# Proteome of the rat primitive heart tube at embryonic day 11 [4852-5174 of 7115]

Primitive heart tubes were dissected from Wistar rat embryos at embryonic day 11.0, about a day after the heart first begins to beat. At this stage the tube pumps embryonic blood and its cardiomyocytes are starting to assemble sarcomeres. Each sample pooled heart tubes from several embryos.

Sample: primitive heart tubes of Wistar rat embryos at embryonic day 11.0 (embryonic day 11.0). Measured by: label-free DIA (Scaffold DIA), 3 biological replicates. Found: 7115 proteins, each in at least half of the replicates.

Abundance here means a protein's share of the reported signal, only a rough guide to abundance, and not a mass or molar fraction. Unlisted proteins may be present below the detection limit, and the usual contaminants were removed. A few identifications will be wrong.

4852. Pacc1 – Proton-activated chloride channel [Q66H28] | 5.2 ppm
4853. Cox20 – Cytochrome c oxidase assembly protein COX20, mitochondrial [D3ZYU4] | 5.2 ppm
4854. Man1b1 – Endoplasmic reticulum mannosyl-oligosaccharide 1,2-alpha-mannosidase [B2GUY0] | 5.2 ppm
4855. Cdh11 – Cadherin 11 [F1MAH6] | 5.2 ppm
4856. Psmb3 – Proteasome subunit beta type-3 [P40112] | 5.2 ppm
4857. Gpx7 – Glutathione peroxidase [D3ZQI1] | 5.2 ppm
4858. Smad5 – Mothers against decapentaplegic homolog 5 [Q9R1V3] | 5.2 ppm
4859. Tsc22d2 – TSC22 domain family, member 2 [D3ZDW3] | 5.2 ppm
4860. Mrpl33 – 39S ribosomal protein L33, mitochondrial [D4ABL7] | 5.2 ppm
4861. Prorp – Mitochondrial ribonuclease P catalytic subunit [B5DF07] | 5.1 ppm
4862. Uimc1 – BRCA1-A complex subunit RAP80 [Q5PQK4] | 5.1 ppm
4863. Chid1 – Chitinase domain-containing protein 1 [A0JPQ9] | 5.1 ppm
4864. Vps33a – Vacuolar protein sorting-associated protein 33A [Q63615] | 5.1 ppm
4865. Nol4l – Nucleolar protein 4-like [D3ZHS3] | 5.1 ppm
4866. Bod1 – Biorientation of chromosomes in cell division protein 1 [Q6AYJ2] | 5.1 ppm
4867. Tmem120a – Transmembrane protein 120A [Q5HZE2] | 5.1 ppm
4868. Gorasp1 – Golgi reassembly-stacking protein 1 [O35254] | 5.1 ppm
4869. Ago1 – Argonaute RISC component 1 [D4AC38] | 5.1 ppm
4870. Creld1 – Protein disulfide isomerase Creld1 [Q4V7F2] | 5.1 ppm
4871. Nr2f2 – COUP transcription factor 2 [O09018] | 5.1 ppm
4872. Hif1an – Hif1an protein [B0BNG5] | 5.1 ppm
4873. Atp5mg – ATP synthase F(0) complex subunit g, mitochondrial [Q6PDU7] | 5.1 ppm
4874. Mien1 – Migration and invasion enhancer 1 [D3ZSU7] | 5.1 ppm
4875. Nr2f6 – Nuclear receptor subfamily 2 group F member 6 [O09017] | 5.1 ppm
4876. Traf2 – TNF receptor-associated factor [B5DFH7] | 5.1 ppm
4877. Frem1 – Fras1-related extracellular matrix 1 [D3ZC92] | 5.1 ppm
4878. Emcn – Endomucin [Q6AY82] | 5.1 ppm
4879. C7 – Complement C7 [A0A0G2K7X7] | 5.1 ppm
4880. Bcr – Breakpoint cluster region protein [F1LXF1] | 5.1 ppm
4881. Homer2 – Homer protein homolog 2 [O88801] | 5.1 ppm
4882. Cdc37l1 – Hsp90 co-chaperone Cdc37-like 1 [Q5XIC3] | 5.1 ppm
4883. Kdm1b – Amine oxidase, flavin containing 1 (Predicted) [D3ZP89] | 5.1 ppm
4884. Fam193b – Family with sequence similarity 193, member B [D3ZDR1] | 5.1 ppm
4885. Rab28 – Ras-related protein Rab-28 [P51158] | 5.1 ppm
4886. Mafg – Transcription factor MafG [Q76MX4] | 5.1 ppm
4887. Rxrb – Retinoic acid receptor RXR-beta [P49743] | 5.1 ppm
4888. Tinf2 – TERF1 (TRF1)-interacting nuclear factor 2 [Q5XIB8] | 5.1 ppm
4889. Rufy1 – RUN and FYVE domain-containing 1 [F1LR42] | 5.1 ppm
4890. Zc3h7a – Zinc finger CCCH type-containing 7 A [A0A0G2JVM3] | 5.1 ppm
4891. Selenop – Selenoprotein P [P25236] | 5.1 ppm
4892. Sntb2 – Syntrophin, beta 2 [D3ZMX6] | 5.1 ppm
4893. Sipa1 – Signal-induced proliferation-associated 1 [E9PSX8] | 5.1 ppm
4894. Chchd1 – Coiled-coil-helix-coiled-coil-helix domain containing 1 (Predicted), isoform CRA_a [B5DER5] | 5 ppm
4895. C4 – Complement C4 [P08649] | 5 ppm
4896. Rab1b – Ras-related protein Rab-1B [P10536] | 5 ppm
4897. Glt8d1 – Glycosyltransferase 8 domain-containing protein 1 [Q6AYF6] | 5 ppm
4898. Armcx1 – Armadillo repeat-containing X-linked protein 1 [Q5U310] | 5 ppm
4899. Golga7 – Golgin subfamily A member 7 [Q6AYQ1] | 5 ppm
4900. Med18 – Mediator of RNA polymerase II transcription subunit 18 [M0R976] | 5 ppm
4901. Lpcat1 – Lysophosphatidylcholine acyltransferase 1 [Q1HAQ0] | 5 ppm
4902. Tgfbr1 – TGF-beta receptor type-1 [P80204] | 5 ppm
4903. Hsd17b8 – (3R)-3-hydroxyacyl-CoA dehydrogenase [Q6MGB5] | 5 ppm
4904. Odr4 – Protein odr-4 homolog [D3ZV63] | 5 ppm
4905. Unc5b – Netrin receptor UNC5B [O08722] | 5 ppm
4906. Slc25a51 – Mitochondrial nicotinamide adenine dinucleotide transporter SLC25A51 [Q52KK3] | 5 ppm
4907. Tbpl1 – TATA box-binding protein-like 1 [D4A898] | 5 ppm
4908. Atm – Serine-protein kinase ATM [D4ACL8] | 5 ppm
4909. Steap3 – Metalloreductase STEAP3 [Q5RKL5] | 5 ppm
4910. Stard3nl – STARD3 N-terminal like, isoform CRA_a [Q5U205] | 5 ppm
4911. Rbsn – Rabenosyn, RAB effector [D3ZL11] | 5 ppm
4912. Zscan21 – Zinc finger and SCAN domain-containing 21 [Q6AXN8] | 5 ppm
4913. Nit1 – Deaminated glutathione amidase [Q7TQ94] | 5 ppm
4914. Cpq – Carboxypeptidase Q [Q6IRK9] | 5 ppm
4915. Gba2 – Non-lysosomal glucosylceramidase [Q5M868] | 5 ppm
4916. Ptrhd1 – Aminoacyl-tRNA hydrolase [D3ZBG6] | 4.9 ppm
4917. Cog8 – Conserved oligomeric Golgi complex subunit 8 [B5DF86] | 4.9 ppm
4918. Dus1l – tRNA-dihydrouridine(16/17) synthase [NAD(P)(+)]-like [Q8K582] | 4.9 ppm
4919. Prrc1 – Protein PRRC1 [Q3T1I4] | 4.9 ppm
4920. Sirt6 – Sirtuin 6 [Q4FZY2] | 4.9 ppm
4921. Rer1 – Protein RER1 [Q498C8] | 4.9 ppm
4922. Man1a1 – alpha-1,2-Mannosidase [A0A0G2JW29] | 4.9 ppm
4923. Ccdc137 – Coiled-coil domain-containing 137 [M0RAS3] | 4.9 ppm
4924. Mrps2 – Mitochondrial ribosomal protein S2 [D3ZY44] | 4.9 ppm
4925. Azi2 – 5-azacytidine-induced protein 2 [Q4KMA0] | 4.9 ppm
4926. Aldh1a2 – Retinal dehydrogenase 2 [Q63639] | 4.9 ppm
4927. Baz1a – Bromodomain adjacent to zinc finger domain, 1A [F1M4U9] | 4.9 ppm
4928. Prnp – Major prion protein [P13852] | 4.9 ppm
4929. Fez2 – Fasciculation and elongation protein zeta-2 [P97578] | 4.9 ppm
4930. Fah – Fumarylacetoacetase [P25093] | 4.9 ppm
4931. Igfbp4 – Insulin-like growth factor-binding protein 4 [P21744] | 4.9 ppm
4932. Cfap418 – Cilia- and flagella-associated protein 418 [Q6AY71] | 4.9 ppm
4933. Spg7 – Mitochondrial inner membrane m-AAA protease component paraplegin [Q7TT47] | 4.9 ppm
4934. Cenpc – Centromere protein C [E9PSW8] | 4.9 ppm
4935. Gpbp1 – GC-rich promoter-binding protein 1 [H9BFG8] | 4.9 ppm
4936. Foxk1 – Forkhead box K1 [D3ZU55] | 4.9 ppm
4937. Ppfibp2 – PPFIA-binding protein 2 [A0A0G2K383] | 4.9 ppm
4938. Senp7 – Sentrin-specific protease 7 [D3ZF42] | 4.9 ppm
4939. Nbn – Nibrin [Q9JIL9] | 4.9 ppm
4940. Abt1 – Activator of basal transcription 1 [Q4KLM5] | 4.9 ppm
4941. Arhgef18 – Rho/Rac guanine nucleotide exchange factor 18 [F1LT94] | 4.9 ppm
4942. Mif4gd – MIF4G domain-containing protein [Q6AXU7] | 4.8 ppm
4943. Ung – Uracil-DNA glycosylase [Q5BK44] | 4.8 ppm
4944. Nepro – Nucleolus and neural progenitor protein [Q5I0D2] | 4.8 ppm
4945. Tada3 – Transcriptional adapter 3 [Q4V8F5] | 4.8 ppm
4946. Tiam1 – TIAM Rac1-associated GEF 1 [D3ZWV8] | 4.8 ppm
4947. Tram2 – Translocating chain-associated membrane protein [F1LUA2] | 4.8 ppm
4948. Gemin2 – Gem-associated protein 2 [Q9QZP1] | 4.8 ppm
4949. Nkapd1 – LOC100151767 protein [B1WC13] | 4.8 ppm
4950. Hcfc2 – Host cell factor 2 [Q5RKG2] | 4.8 ppm
4951. Nt5e – 5'-nucleotidase [P21588] | 4.8 ppm
4952. Uvrag – Similar to UV radiation resistance associated, isoform CRA_d [D3ZKE1] | 4.8 ppm
4953. LOC102552166 – Helicase ARIP4-like [M0RBE0] | 4.8 ppm
4954. Ranbp6 – RAN-binding protein 6 [D4A634] | 4.8 ppm
4955. Pkn1 – Serine/threonine-protein kinase N1 [Q63433] | 4.8 ppm
4956. F1M4I1 – Uncharacterized protein | 4.8 ppm
4957. Kmt2b – [Histone H3]-lysine(4) N-trimethyltransferase [A0A0G2K1E3] | 4.8 ppm
4958. Epha2 – Receptor protein-tyrosine kinase [D3ZBN3] | 4.8 ppm
4959. Gatb – Glutamyl-tRNA(Gln) amidotransferase subunit B, mitochondrial [M0R4L6] | 4.8 ppm
4960. Ppip5k2 – Inositol hexakisphosphate and diphosphoinositol-pentakisphosphate kinase [F1LPI7] | 4.8 ppm
4961. CEFIP – Cardiac-enriched FHL2-interacting protein [M0RD54] | 4.8 ppm
4962. Nars2 – Asparaginyl-tRNA synthetase 2, mitochondrial [A0A0G2K7D7] | 4.7 ppm
4963. Lrrcc1 – Leucine-rich repeat and coiled-coil centrosomal protein 1 [E9PTY0] | 4.7 ppm
4964. Mospd2 – Motile sperm domain-containing 2 [A0A0G2K8D1] | 4.7 ppm
4965. Mapk9 – Mitogen-activated protein kinase 9 [P49186] | 4.7 ppm
4966. Trappc9 – Trafficking protein particle complex subunit 9 [E9PU02] | 4.7 ppm
4967. LOC100911365 – Parkinson disease 7 domain containing 1 (Predicted), isoform CRA_a [D3ZVI9] | 4.7 ppm
4968. Brca1 – Breast cancer type 1 susceptibility protein homolog [O54952] | 4.7 ppm
4969. Map2k7 – Dual specificity mitogen-activated protein kinase kinase 7 [Q4KSH7] | 4.7 ppm
4970. Tbl1xr1 – TBL1X receptor 1 [D3ZNF4] | 4.7 ppm
4971. Ift140 – Intraflagellar transport 140 [F1LY69] | 4.7 ppm
4972. Ankrd52 – Ankyrin repeat domain 52 [D4ACT4] | 4.7 ppm
4973. Ccdc97 – Coiled-coil domain-containing 97 [D4A4L2] | 4.7 ppm
4974. Ice1 – Interactor of little elongation complex ELL subunit 1 [D3ZK16] | 4.7 ppm
4975. Eef1a2 – Elongation factor 1-alpha 2 [P62632] | 4.7 ppm
4976. Gnb4 – Guanine nucleotide-binding protein subunit beta-4 [O35353] | 4.7 ppm
4977. Psma8 – Proteasome subunit alpha type [F1M6I7] | 4.7 ppm
4978. Piezo1 – Piezo-type mechanosensitive ion channel component 1 [Q0KL00] | 4.7 ppm
4979. Ptpn21 – Tyrosine-protein phosphatase non-receptor type 21 [Q62728] | 4.7 ppm
4980. Ocrl – Inositol polyphosphate 5-phosphatase OCRL [D3ZGS3] | 4.7 ppm
4981. Slc25a21 – Mitochondrial 2-oxodicarboxylate carrier [Q99JD3] | 4.7 ppm
4982. Scaf4 – SR-related and CTD-associated factor 4 [Q63627] | 4.6 ppm
4983. Pls1 – Plastin 1 [A0A0G2QC04] | 4.6 ppm
4984. C1galt1 – Glycoprotein-N-acetylgalactosamine 3-beta-galactosyltransferase 1 [Q9JJ05] | 4.6 ppm
4985. Pms2 – PMS1 homolog 2, mismatch repair system component [B1H246] | 4.6 ppm
4986. Cavin3 – Caveolae-associated protein 3 [Q9Z1H9] | 4.6 ppm
4987. Elmsan1 – ELM2 and Myb/SANT domain containing 1 [D4ACA6] | 4.6 ppm
4988. Mrps14 – Mitochondrial ribosomal protein S14 [B2RYT4] | 4.6 ppm
4989. Ccdc90b – Coiled-coil domain-containing protein 90B, mitochondrial [Q4V897] | 4.6 ppm
4990. Tcea3 – Transcription elongation factor A (SII), 3 [Q5BK74] | 4.6 ppm
4991. Tns3 – Tensin 3 [F1LN91] | 4.6 ppm
4992. Arrb2 – Beta-arrestin-2 [P29067] | 4.6 ppm
4993. Pip4k2b – Phosphatidylinositol 5-phosphate 4-kinase type-2 beta [O88377] | 4.6 ppm
4994. Blm – DNA helicase [D3ZQW1] | 4.6 ppm
4995. Mapk7 – Mitogen-activated protein kinase 7 [P0C865] | 4.6 ppm
4996. Smpdl3b – Acid sphingomyelinase-like phosphodiesterase [Q4V7D9] | 4.6 ppm
4997. Patz1 – POZ (BTB) and AT hook-containing zinc finger 1 [D3ZX15] | 4.6 ppm
4998. Slc12a4 – Solute carrier family 12 member 4 [Q63632] | 4.6 ppm
4999. Pigx – GPI alpha-1,4-mannosyltransferase I, stabilizing subunit [Q60GF7] | 4.6 ppm
5000. Atp2b4 – Plasma membrane calcium-transporting ATPase 4 [Q64542] | 4.6 ppm
5001. Ing3 – Inhibitor of growth protein 3 [Q498T3] | 4.6 ppm
5002. Zfc3h1 – Zinc finger, C3H1-type-containing [A0A0G2K5R4] | 4.6 ppm
5003. Gprasp2 – G protein-coupled receptor-associated sorting protein 2 [D4A542] | 4.6 ppm
5004. Erlin1 – ER lipid raft-associated 1 [B1WBY7] | 4.5 ppm
5005. Alg8 – Alpha-1,3-glucosyltransferase [E9PT91] | 4.5 ppm
5006. Ppp2r3a – Protein phosphatase 2 (Formerly 2A), regulatory subunit B'', alpha, isoform CRA_a [D3ZLD7] | 4.5 ppm
5007. Kalrn – Kalirin [P97924] | 4.5 ppm
5008. Als2 – Alsin [P0C5Y8] | 4.5 ppm
5009. Nsmaf – Neutral sphingomyelinase activation-associated factor [A0A0G2K4H2] | 4.5 ppm
5010. Armcx2 – Armadillo repeat-containing, X-linked 2 [Q642B5] | 4.5 ppm
5011. Kdr – Vascular endothelial growth factor receptor 2 [O08775] | 4.5 ppm
5012. Alkbh1 – AlkB homolog 1, histone H2A dioxygenase [D3Z8W2] | 4.5 ppm
5013. Ctla2a – Cytotoxic T lymphocyte-associated protein 2 alpha [D3ZHI6] | 4.5 ppm
5014. Erbb4 – Receptor tyrosine-protein kinase erbB-4 [Q62956] | 4.5 ppm
5015. Pten – Phosphatidylinositol 3,4,5-trisphosphate 3-phosphatase and dual-specificity protein phosphatase PTEN [O54857] | 4.5 ppm
5016. Chd2 – DNA helicase [A0A0G2KA92] | 4.5 ppm
5017. Zbtb10 – Zinc finger and BTB domain-containing protein 10 [Q9WTY8] | 4.5 ppm
5018. Ubqln4 – Ubiquilin 4 [D4A3P1] | 4.5 ppm
5019. Dnmbp – Dynamin-binding protein [M0R4F8] | 4.5 ppm
5020. Acyp2 – Acylphosphatase-2 [P35745] | 4.5 ppm
5021. Txn2 – Thioredoxin, mitochondrial [P97615] | 4.5 ppm
5022. Taf12 – Transcription initiation factor TFIID subunit 12 [A0A0G2JZ70] | 4.5 ppm
5023. Acd – Adrenocortical dysplasia protein homolog [Q4FZR5] | 4.5 ppm
5024. Bend4 – BEN domain-containing 4 [A0A0G2K5Z6] | 4.5 ppm
5025. Baz2b – Bromodomain adjacent to zinc finger domain, 2B [A0A0G2K175] | 4.5 ppm
5026. Afap1 – Actin filament-associated protein 1 [Q8VH46] | 4.5 ppm
5027. Actr5 – Actin-related protein 5 [D3ZAQ1] | 4.5 ppm
5028. Eef1akmt1 – EEF1A lysine methyltransferase 1 [A0A0G2KAX1] | 4.5 ppm
5029. Ppp1r14b – Protein phosphatase 1 regulatory subunit 14B [Q8K3F3] | 4.5 ppm
5030. Dhrsx – Dehydrogenase/reductase X-linked [B2RZ76] | 4.5 ppm
5031. Tdrd7 – Tudor domain-containing protein 7 [Q9R1R4] | 4.5 ppm
5032. Gstcd – Glutathione S-transferase C-terminal domain-containing protein [A0A0G2K635] | 4.5 ppm
5033. Zfp871 – Zinc finger protein 871 [F1LWS7] | 4.5 ppm
5034. Hspb11 – Heat shock protein family B (small), member 11 [A0A0G2K664] | 4.4 ppm
5035. Azgp1 – Zinc-alpha-2-glycoprotein [Q63678] | 4.4 ppm
5036. Ano6 – Anoctamin [A0A0G2K1M7] | 4.4 ppm
5037. Patj – InaD-like protein [F1MAD2] | 4.4 ppm
5038. Psmc3ip – Homologous-pairing protein 2 homolog [Q91ZY6] | 4.4 ppm
5039. Hif1a – Hypoxia-inducible factor 1-alpha [O35800] | 4.4 ppm
5040. Tst – Thiosulfate sulfurtransferase [P24329] | 4.4 ppm
5041. Rhog – Ras homolog family member G [Q32PX6] | 4.4 ppm
5042. Ift22 – Intraflagellar transport protein 22 homolog [Q5FVJ7] | 4.4 ppm
5043. Fam3a – FAM3 metabolism-regulating-signaling molecule A [B5DFJ2] | 4.4 ppm
5044. Fars2 – Phenylalanine--tRNA ligase, mitochondrial [Q6AYQ3] | 4.4 ppm
5045. Map2k5 – Dual specificity mitogen-activated protein kinase kinase 5 [Q62862] | 4.4 ppm
5046. Nf1 – Neurofibromin [P97526] | 4.4 ppm
5047. Micu2 – Calcium uptake protein 2, mitochondrial [Q99P63] | 4.4 ppm
5048. Zfp292 – Zinc finger protein 292 [D3ZXZ1] | 4.4 ppm
5049. Notch2 – Neurogenic locus notch homolog protein 2 [Q9QW30] | 4.4 ppm
5050. A0A0G2JY70 – 40S ribosomal protein S20 | 4.4 ppm
5051. Pja2 – E3 ubiquitin-protein ligase Praja-2 [Q63364] | 4.4 ppm
5052. Commd3 – COMM domain-containing protein 3 [Q6P9U3] | 4.4 ppm
5053. LOC691918 – Similar to Centrosomal protein of 27 kDa (Cep27 protein) [A0A0G2K233] | 4.4 ppm
5054. Pygo2 – Pygopus 2 [B5DFG8] | 4.4 ppm
5055. Tmem9b – TMEM9 domain family, member B [F1LQ83] | 4.4 ppm
5056. Osbpl1a – Oxysterol-binding protein-related protein 1 [Q8K4M9] | 4.4 ppm
5057. Jagn1 – Protein jagunal homolog 1 [Q4KM64] | 4.4 ppm
5058. Zfp521 – Zinc finger protein 521 [A0A0G2JT53] | 4.3 ppm
5059. Gid8 [Q6YDN8] | 4.3 ppm
5060. Qtrt2 – Queuine tRNA-ribosyltransferase accessory subunit 2 [M0RB91] | 4.3 ppm
5061. Asb12 – Ankyrin repeat and SOCS box-containing 12 [Q32Q00] | 4.3 ppm
5062. Atat1 – Alpha-tubulin N-acetyltransferase 1 [Q6MG11] | 4.3 ppm
5063. Rrad – GTP-binding protein RAD [P55043] | 4.3 ppm
5064. Pex16 – Peroxisomal membrane protein PEX16 [A0A0G2JWT6] | 4.3 ppm
5065. Mcfd2 – Multiple coagulation factor deficiency protein 2 homolog [Q8K5B3] | 4.3 ppm
5066. Ddx49 – RNA helicase [E9PTF0] | 4.3 ppm
5067. Otud7b – Ubiquitinyl hydrolase 1 [D3ZH40] | 4.3 ppm
5068. Tmem132a – Transmembrane protein 132A [Q80WF4] | 4.3 ppm
5069. Abhd4 – Abhydrolase domain containing 4 (Predicted) [D3ZAW4] | 4.3 ppm
5070. Vps39 – VPS39 subunit of HOPS complex [A0A0G2KA50] | 4.3 ppm
5071. Sgf29 – SAGA-associated factor 29 [P0C606] | 4.3 ppm
5072. Actr1b – ARP1 actin-related protein 1 homolog B (Yeast) [B2RYJ7] | 4.3 ppm
5073. Rps6ka5 – Ribosomal protein S6 kinase [A0A0G2K366] | 4.3 ppm
5074. H6pd – Hexose-6-phosphate dehydrogenase (Glucose 1-dehydrogenase) (Predicted), isoform CRA_b [D4A7D7] | 4.3 ppm
5075. Epc2 – Enhancer of polycomb homolog [D4ADG5] | 4.3 ppm
5076. Ngp – Neutrophilic granule protein [D3ZY96] | 4.3 ppm
5077. Tbc1d10b – TBC1 domain family, member 10b [D3ZSY8] | 4.3 ppm
5078. Zfp771 – Zinc finger protein 771 [F1M1R7] | 4.3 ppm
5079. Adam17 – Disintegrin and metalloproteinase domain-containing protein 17 [Q9Z1K9] | 4.3 ppm
5080. Fbxo42 – F-box protein 42 [A0A0G2JTS9] | 4.3 ppm
5081. Paox – Polyamine oxidase [D3Z8W0] | 4.3 ppm
5082. Odf2 – Outer dense fiber protein 2 [Q6AYX5] | 4.3 ppm
5083. Helb – DNA helicase B [D4AAN8] | 4.3 ppm
5084. Vamp4 – Vesicle-associated membrane protein 4 [A0A096MJ99] | 4.3 ppm
5085. Lgalsl – Galectin [B4F7A3] | 4.3 ppm
5086. Aacs – Acetoacetyl-CoA synthetase [Q9JMI1] | 4.3 ppm
5087. Arap1 – ArfGAP with RhoGAP domain, ankyrin repeat and PH domain 1 [F1LM60] | 4.2 ppm
5088. Hunk – Hormonally upregulated Neu-associated kinase [D4A7Q7] | 4.2 ppm
5089. Spty2d1 – Protein SPT2 homolog [M0R8V7] | 4.2 ppm
5090. Tcf12 – Transcription factor 12 [P51514] | 4.2 ppm
5091. Snip1 – Smad nuclear interacting protein 1 [Q5M9G6] | 4.2 ppm
5092. Men1 – Menin [Q9WVR8] | 4.2 ppm
5093. Ifrd2 – Interferon-related developmental regulator 2 [Q0ZFS6] | 4.2 ppm
5094. Agap3 – ArfGAP with GTPase domain, ankyrin repeat and PH domain 3 [A0A0G2K2D4] | 4.2 ppm
5095. Itprid2 – ITPR-interacting domain-containing 2 [D3ZLC3] | 4.2 ppm
5096. Cdkn1b – Cyclin-dependent kinase inhibitor 1B [O08769] | 4.2 ppm
5097. Alas1 – 5-aminolevulinate synthase, non-specific, mitochondrial [P13195] | 4.2 ppm
5098. Akr7a3 – Aldo-keto reductase family 7 member A3 [P38918] | 4.2 ppm
5099. Furin – Furin [P23377] | 4.2 ppm
5100. Fzd1 – Frizzled-1 [Q08463] | 4.2 ppm
5101. Phc2 – Polyhomeotic homolog 2 [D4A0M3] | 4.2 ppm
5102. Mgme1 – Mitochondrial genome maintenance exonuclease 1 [Q5PPI6] | 4.2 ppm
5103. Itm2a – Integral membrane protein 2 [Q4KLJ2] | 4.2 ppm
5104. Sclt1 – Sodium channel and clathrin linker 1 [Q8CJ99] | 4.2 ppm
5105. Trappc4 – Trafficking protein particle complex subunit 4 [Q69BT7] | 4.2 ppm
5106. Exd2 – Exdl2 protein [B2GUW4] | 4.2 ppm
5107. Tex264 – Testis expressed gene 264 homolog (Mouse), isoform CRA_a [Q5XIF0] | 4.2 ppm
5108. Kansl2 – KAT8 regulatory NSL complex subunit 2 [Q6AY70] | 4.2 ppm
5109. Postn – Periostin [D3ZAF5] | 4.2 ppm
5110. Vwf – von Willebrand factor [Q62935] | 4.2 ppm
5111. Zfx – Zinc finger protein X-linked [A0A096MJV6] | 4.2 ppm
5112. Kat14 – Lysine acetyltransferase 14 [D3ZSX8] | 4.2 ppm
5113. Wbp4 – WW domain-binding protein 4 [Q5HZF2] | 4.2 ppm
5114. Polb – DNA polymerase beta [P06766] | 4.2 ppm
5115. Gpatch4 – G patch domain-containing protein 4 [Q566R3] | 4.2 ppm
5116. Fam111a – FAM111 trypsin-like peptidase A [D4A8N0] | 4.2 ppm
5117. Prss23 – Serine protease 23 [Q6AY61] | 4.2 ppm
5118. Rnd3 – Rho-related GTP-binding protein RhoE [Q6SA80] | 4.2 ppm
5119. Atox1 – Copper transport protein ATOX1 [Q9WUC4] | 4.2 ppm
5120. Bach1 – BTB and CNC homology 1 (Predicted), isoform CRA_b [D4ACD2] | 4.2 ppm
5121. Smg5 – SMG5 nonsense mediated mRNA decay factor [E9PU03] | 4.2 ppm
5122. Lias – Lipoyl synthase, mitochondrial [Q5XIH4] | 4.2 ppm
5123. Wdr54 – WD repeat domain 54 [D3ZX63] | 4.2 ppm
5124. Fbh1 – DNA helicase [F1M298] | 4.2 ppm
5125. Mcpt1 – Mast cell protease 1 [P09650] | 4.2 ppm
5126. Oaf – Out at first protein homolog [Q6AYE5] | 4.2 ppm
5127. Babam1 – BRISC and BRCA1-A complex member 1 [Q5XIJ6] | 4.1 ppm
5128. Xpc – XPC complex subunit, DNA damage recognition and repair factor [D4A3D8] | 4.1 ppm
5129. Saraf – Store-operated calcium entry-associated regulatory factor [Q6AYN2] | 4.1 ppm
5130. Ggcx – Vitamin K-dependent gamma-carboxylase [O88496] | 4.1 ppm
5131. Tmed8 – Transmembrane p24-trafficking protein family member 8 [M0RAT6] | 4.1 ppm
5132. Ttc28 – Tetratricopeptide repeat domain 28 [D3ZXP1] | 4.1 ppm
5133. Evi5 – Ecotropic viral integration site 5 [D3ZJN9] | 4.1 ppm
5134. Itga1 – Integrin alpha-1 [P18614] | 4.1 ppm
5135. LOC100910046 – Zinc finger protein 60-like [D3ZR88] | 4.1 ppm
5136. Mbd1 – Methyl-CpG-binding domain protein 1 [Q66HB8] | 4.1 ppm
5137. Yrdc – Threonylcarbamoyl-AMP synthase [Q499R4] | 4.1 ppm
5138. Mxra8 – Matrix remodeling-associated protein 8 [Q5XI43] | 4.1 ppm
5139. Slc9a6 – Sodium/hydrogen exchanger 6 [D3ZJ86] | 4.1 ppm
5140. Dhcr7 – 7-dehydrocholesterol reductase [Q9Z2Z8] | 4.1 ppm
5141. Pbxip1 – Pre-B-cell leukemia transcription factor-interacting protein 1 [A2VD12] | 4.1 ppm
5142. Tyw3 – tRNA wybutosine-synthesizing protein 3 homolog [D3ZHR8] | 4.1 ppm
5143. Fbxo3 – F-box only protein 3 [D4ABP9] | 4.1 ppm
5144. Gprc5c – G-protein coupled receptor family C group 5 member C [Q3KRC4] | 4.1 ppm
5145. Golga1 – Golgi autoantigen, golgin subfamily a, 1 (Predicted) [D4A6K4] | 4.1 ppm
5146. Tnnt1 – Troponin T, slow skeletal muscle [Q7TNB2] | 4.1 ppm
5147. Atp7b – Copper-transporting ATPase 2 [Q64535] | 4.1 ppm
5148. Abi2 – Abl-interactor 2 [F1LYA6] | 4.1 ppm
5149. Yy1 – Transcription factor YY1 [Q8CHJ4] | 4.1 ppm
5150. Nfkbib – NF-kappa-B inhibitor beta [Q9JIA3] | 4.1 ppm
5151. Cnot11 – CCR4-NOT transcription complex subunit 11 [B0BNA9] | 4.1 ppm
5152. Ubr3 – E3 ubiquitin-protein ligase [D4A7F0] | 4.1 ppm
5153. Mrps36 – Mitochondrial ribosomal protein S36 [A0A0G2JZC3] | 4.1 ppm
5154. Slc38a4 – Sodium-coupled neutral amino acid transporter 4 [Q9EQ25] | 4.1 ppm
5155. Zfpl1 – Zinc finger protein-like 1 [M0RCA3] | 4.1 ppm
5156. Rassf8 – Ras association domain family member 8 [D4AAU5] | 4.1 ppm
5157. Naa40 – N-alpha-acetyltransferase 40 [D3ZZQ5] | 4.1 ppm
5158. Npl – N-acetylneuraminate lyase [Q66H59] | 4 ppm
5159. Tut1 – Speckle targeted PIP5K1A-regulated poly(A) polymerase [Q3MHT4] | 4 ppm
5160. Pycr1 – Pyrroline-5-carboxylate reductase [D3ZXI0] | 4 ppm
5161. Tbc1d2b – TBC1 domain family, member 2B [D3ZAF7] | 4 ppm
5162. Rictor – RPTOR-independent companion of MTOR, complex 2 [F1M4J0] | 4 ppm
5163. Pank3 – Pantothenate kinase 3 [D3ZUQ7] | 4 ppm
5164. Atp6v1f – V-type proton ATPase subunit F [P50408] | 4 ppm
5165. Dym – Dymeclin [B4F766] | 4 ppm
5166. Rassf5 – Ras association domain-containing protein 5 [O35141] | 4 ppm
5167. Cdca7l – Cell division cycle-associated 7-like protein [Q4G059] | 4 ppm
5168. Icam1 – Intercellular adhesion molecule 1 [Q00238] | 4 ppm
5169. Cenph – Centromere protein H [F1M389] | 4 ppm
5170. Pdlim4 – PDZ and LIM domain protein 4 [P36202] | 4 ppm
5171. Jmjd8 – JmjC domain-containing protein 8 [Q6AY40] | 4 ppm
5172. Prrx1 – Paired mesoderm homeobox protein 1 [P63014] | 4 ppm
5173. Utp11 – Probable U3 small nucleolar RNA-associated protein 11 [Q8R5K5] | 4 ppm
5174. D2hgdh – D-2-hydroxyglutarate dehydrogenase, mitochondrial [P84850] | 4 ppm